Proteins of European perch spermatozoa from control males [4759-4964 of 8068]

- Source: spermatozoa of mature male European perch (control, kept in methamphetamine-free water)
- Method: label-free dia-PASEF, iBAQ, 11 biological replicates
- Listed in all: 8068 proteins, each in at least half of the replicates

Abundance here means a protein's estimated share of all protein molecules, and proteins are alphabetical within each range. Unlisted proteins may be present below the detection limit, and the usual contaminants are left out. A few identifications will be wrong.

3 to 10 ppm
- EPR50_G00008580 Junctophilin
- EPR50_G00009110 LARGE xylosyl- and glucuronyltransferase 2
- EPR50_G00010020 ubiquitinyl hydrolase 1
- EPR50_G00012990 Beta-actin
- EPR50_G00013510 Fibroblast growth factor
- EPR50_G00019360 CCHC NOA-type domain-containing protein
- EPR50_G00019370 FAM193 C-terminal domain-containing protein
- EPR50_G00020150 E3 ubiquitin-protein ligase RBBP6
- EPR50_G00020750 Protein phosphatase 1 regulatory subunit
- EPR50_G00022580 Roundabout, axon guidance receptor, homolog 1 (Drosophila)
- EPR50_G00022940 T-lymphoma invasion and metastasis-inducing protein 1
- EPR50_G00029260 Ig-like domain-containing protein
- EPR50_G00031640 Arf-GAP with coiled-coil, ANK repeat and PH domain-containing protein
- EPR50_G00037100 R3H domain-containing protein
- EPR50_G00039800 SH3 domain-containing protein
- EPR50_G00043510 Dynein heavy chain coiled coil stalk domain-containing protein
- EPR50_G00043630 TAFH domain-containing protein
- EPR50_G00045810 AAA+ ATPase domain-containing protein
- EPR50_G00047010 ATP-binding cassette sub-family B member 9
- EPR50_G00052250 Hexosyltransferase
- EPR50_G00053410 C2H2-type domain-containing protein
- EPR50_G00057530 Ras-GEF domain-containing protein
- EPR50_G00061650 SH3 domain-containing protein
- EPR50_G00062460 Glutamate receptor
- EPR50_G00066280 Zinc finger and BTB domain-containing protein 32
- EPR50_G00070000 Uncharacterized protein
- EPR50_G00071640 DUF6729 domain-containing protein
- EPR50_G00071670 DED domain-containing protein
- EPR50_G00074170 Collagen IV NC1 domain-containing protein
- EPR50_G00074580 SEFIR domain-containing protein
- EPR50_G00076180 RNA helicase
- EPR50_G00078560 Protein-glutamine gamma-glutamyltransferase 2
- EPR50_G00082880 Protein NDRG4
- EPR50_G00084930 C3H1-type domain-containing protein
- EPR50_G00089740 FERM domain-containing protein
- EPR50_G00092490 Tyrosine specific protein phosphatases domain-containing protein
- EPR50_G00099170 RING-type domain-containing protein
- EPR50_G00100420 BTB domain-containing protein
- EPR50_G00103010 C3H1-type domain-containing protein
- EPR50_G00104270 NACHT domain-containing protein
- EPR50_G00104650 Cadherin domain-containing protein
- EPR50_G00107740 Calponin-homology (CH) domain-containing protein
- EPR50_G00111550 RING-type domain-containing protein
- EPR50_G00118270 non-specific serine/threonine protein kinase
- EPR50_G00122060 ATP-dependent RNA helicase
- EPR50_G00123180 CKK domain-containing protein
- EPR50_G00123720 Protein fem-1 homolog A
- EPR50_G00126550 Rho-associated protein kinase
- EPR50_G00129410 G-protein coupled receptors family 3 profile domain-containing protein
- EPR50_G00130670 MACPF domain-containing protein
- EPR50_G00132660 Ras GTPase-activating protein nGAP
- EPR50_G00132850 Tripartite motif-containing protein 54
- EPR50_G00135160 HSF-type DNA-binding domain-containing protein
- EPR50_G00136330 Myosin motor domain-containing protein
- EPR50_G00136910 PH domain-containing protein
- EPR50_G00138920 F-box domain-containing protein
- EPR50_G00141170 non-specific serine/threonine protein kinase
- EPR50_G00141280 Uncharacterized protein
- EPR50_G00151170 KIAA1522
- EPR50_G00151860 RNA polymerase II subunit A C-terminal domain phosphatase
- EPR50_G00156540 PH domain-containing protein
- EPR50_G00162190 Tetratricopeptide repeat protein 30
- EPR50_G00172540 poly(ADP-ribose) glycohydrolase
- EPR50_G00179480 Cilia- and flagella-associated protein 43
- EPR50_G00184490 Tumor necrosis factor receptor superfamily, member 21
- EPR50_G00185860 Cytosolic carboxypeptidase-like protein 5
- EPR50_G00186580 Vertnin
- EPR50_G00191590 Cytochrome P450 2K1-like
- EPR50_G00191770 Connector enhancer of kinase suppressor of ras 3
- EPR50_G00191850 Paired domain-containing protein
- EPR50_G00193410 NF-X1-type domain-containing protein
- EPR50_G00194970 SKI/SNO/DAC domain-containing protein
- EPR50_G00197720 Multiple PDZ domain protein
- EPR50_G00199230 Ig-like domain-containing protein
- EPR50_G00199330 Mitogen-activated protein kinase kinase kinase
- EPR50_G00203440 Rho-GAP domain-containing protein
- EPR50_G00203650 Visual system homeobox 2
- EPR50_G00205250 Tonsoku-like protein
- EPR50_G00205450 Uncharacterized protein
- EPR50_G00210490 RING-type domain-containing protein
- EPR50_G00210840 Microtubule-associated protein
- EPR50_G00214620 Uncharacterized protein
- EPR50_G00215710 Uncharacterized protein
- EPR50_G00218690 Myosin XVB
- EPR50_G00218710 Lethal giant larvae homologue 2 domain-containing protein
- EPR50_G00220010 Microtubule-associated protein
- EPR50_G00223990 Ion transport domain-containing protein
- EPR50_G00225170 Acyl-CoA dehydrogenase family member 11
- EPR50_G00228480 G-protein coupled receptors family 1 profile domain-containing protein
- EPR50_G00232740 Solute carrier organic anion transporter family member
- EPR50_G00236080 ASD2 domain-containing protein
- EPR50_G00243810 Uncharacterized protein
- OLA1 Obg-like ATPase 1
- PFLUV_G00000060 C2H2-type domain-containing protein
- PFLUV_G00002720 PDZ domain-containing protein
- PFLUV_G00004540 Uncharacterized protein
- PFLUV_G00007730 DDE Tnp4 domain-containing protein
- PFLUV_G00008740 Cadherin domain-containing protein
- PFLUV_G00023410 RNA helicase
- PFLUV_G00025470 Centrosomal protein of 126 kDa
- PFLUV_G00027650 C2H2-type domain-containing protein
- PFLUV_G00033750 Protein phosphatase 1G
- PFLUV_G00039540 D-arabinitol 2-dehydrogenase [ribulose-forming]
- PFLUV_G00044820 VWFA domain-containing protein
- PFLUV_G00046990 Protein phosphatase 1 regulatory subunit 16A
- PFLUV_G00048950 VWFC domain-containing protein
- PFLUV_G00053440 Cyclin-T1
- PFLUV_G00056850 DNA-(apurinic or apyrimidinic site) lyase
- PFLUV_G00058940 non-specific serine/threonine protein kinase
- PFLUV_G00059540 VPS10 domain-containing protein
- PFLUV_G00060840 SAM-dependent MTase RsmB/NOP-type domain-containing protein
- PFLUV_G00061750 Protein kinase domain-containing protein
- PFLUV_G00062030 Suppressor of IKBKE 1
- PFLUV_G00063640 Propionate--CoA ligase
- PFLUV_G00064600 PDZ domain-containing protein
- PFLUV_G00064780 PDZ domain-containing protein
- PFLUV_G00064820 SEC7 domain-containing protein
- PFLUV_G00068140 Piwi-like protein 2
- PFLUV_G00071010 riboflavin kinase
- PFLUV_G00072800 Septin-type G domain-containing protein
- PFLUV_G00073430 threonine--tRNA ligase
- PFLUV_G00077830 Regulator of G-protein signaling 3
- PFLUV_G00078550 AB hydrolase-1 domain-containing protein
- PFLUV_G00081070 Plectin-like
- PFLUV_G00082350 Mdm2-binding protein
- PFLUV_G00084670 DNA repair and recombination protein RAD54B
- PFLUV_G00085800 BAR/IMD domain-containing adapter protein 2
- PFLUV_G00087350 Multiple epidermal growth factor-like domains protein 8
- PFLUV_G00089390 PHD-type domain-containing protein
- PFLUV_G00093090 SET domain-containing protein
- PFLUV_G00093830 RHD domain-containing protein
- PFLUV_G00094320 WH2 domain-containing protein
- PFLUV_G00097650 Sodium/nucleoside cotransporter
- PFLUV_G00098460 AN1-type domain-containing protein
- PFLUV_G00102450 Integrase catalytic domain-containing protein
- PFLUV_G00103850 non-specific protein-tyrosine kinase
- PFLUV_G00105050 PDZ domain-containing protein
- PFLUV_G00105200 Dihydrolipoamide acetyltransferase component of pyruvate dehydrogenase complex
- PFLUV_G00107520 ubiquitinyl hydrolase 1
- PFLUV_G00108870 PDZ domain-containing protein
- PFLUV_G00115410 Cadherin domain-containing protein
- PFLUV_G00117500 Ig-like domain-containing protein
- PFLUV_G00117680 Small ribosomal subunit protein mS39
- PFLUV_G00124890 Phospholipid-transporting ATPase
- PFLUV_G00125850 Biorientation of chromosomes in cell division protein 1-like 1
- PFLUV_G00133650 Fibrillar collagen NC1 domain-containing protein
- PFLUV_G00135690 Tensin-3
- PFLUV_G00139130 RNA polymerase II subunit B1 CTD phosphatase RPAP2 homolog
- PFLUV_G00139140 C2H2-type domain-containing protein
- PFLUV_G00141670 HECT-type E3 ubiquitin transferase
- PFLUV_G00142050 Tensin-1
- PFLUV_G00143500 RING-type E3 ubiquitin transferase
- PFLUV_G00144070 Peroxisomal bifunctional enzyme
- PFLUV_G00146050 G-protein coupled receptors family 3 profile domain-containing protein
- PFLUV_G00146900 Rho guanine nucleotide exchange factor 7
- PFLUV_G00148520 Exportin-4
- PFLUV_G00149400 Shugoshin C-terminal domain-containing protein
- PFLUV_G00149510 Phosphoinositide phospholipase C
- PFLUV_G00153900 Thrombospondin-like N-terminal domain-containing protein
- PFLUV_G00157310 Histone-lysine N-methyltransferase ASH1L-like
- PFLUV_G00158200 PKD domain-containing protein
- PFLUV_G00159450 Death domain-associated protein 6
- PFLUV_G00162670 Metastasis-associated protein MTA2
- PFLUV_G00170860 Uncharacterized protein
- PFLUV_G00172050 NACHT domain-containing protein
- PFLUV_G00174220 Gelsolin-like domain-containing protein
- PFLUV_G00174410 E3 ubiquitin-protein ligase RBBP6
- PFLUV_G00174430 Protein kinase C
- PFLUV_G00176310 SMP-LTD domain-containing protein
- PFLUV_G00180580 SH3 and multiple ankyrin repeat domains protein 1
- PFLUV_G00180590 SAM domain-containing protein
- PFLUV_G00182780 Alpha-1 type I collagen
- PFLUV_G00187650 Rho-GAP domain-containing protein
- PFLUV_G00193600 THO complex subunit 2
- PFLUV_G00196260 Immunoglobulin superfamily, member 9Bb
- PFLUV_G00197080 DUF6729 domain-containing protein
- PFLUV_G00197380 Hexosyltransferase
- PFLUV_G00199050 Fibrillar collagen NC1 domain-containing protein
- PFLUV_G00201660 non-specific serine/threonine protein kinase
- PFLUV_G00202680 Class II aldolase/adducin N-terminal domain-containing protein
- PFLUV_G00205020 Kinesin-like protein
- PFLUV_G00206500 AIG1-type G domain-containing protein
- PFLUV_G00209040 Centrosomal protein of 85 kDa-like
- PFLUV_G00209050 PDZ domain-containing protein
- PFLUV_G00211190 Chromogranin B
- PFLUV_G00213130 SH3 domain-containing protein
- PFLUV_G00216090 DNA-dependent metalloprotease SPRTN
- PFLUV_G00218660 Nuclear coactivator domain-containing protein
- PFLUV_G00224070 Glutamate--cysteine ligase
- PFLUV_G00226810 Ras and Rab interactor 2
- PFLUV_G00227030 SGNH hydrolase-type esterase domain-containing protein
- PFLUV_G00230570 A kinase-anchoring proteins AKAP-5 and AKAP-12 calmodulin (CaM)-binding domain-containing protein
- PFLUV_G00231590 Nardilysin a (N-arginine dibasic convertase)
- PFLUV_G00232300 NFACT RNA-binding domain-containing protein
- PFLUV_G00232500 Connector enhancer of kinase suppressor of Ras 1
- PFLUV_G00233450 Leucine rich repeat containing 9
- PFLUV_G00235660 PWI domain-containing protein
- PFLUV_G00243330 FRA10A associated CGG repeat 1
- PFLUV_G00243680 PH domain-containing protein
- PFLUV_G00246750 Uncharacterized protein
- PFLUV_G00255380 Junctophilin
- PFLUV_G00255960 RING-type E3 ubiquitin transferase
- PFLUV_G00260020 Rho-GAP domain-containing protein
- PFLUV_G00265610 RING-type E3 ubiquitin transferase
- PFLUV_G00268450 Conserved oligomeric Golgi complex subunit 5
- PFLUV_G00276720 EGF-like domain-containing protein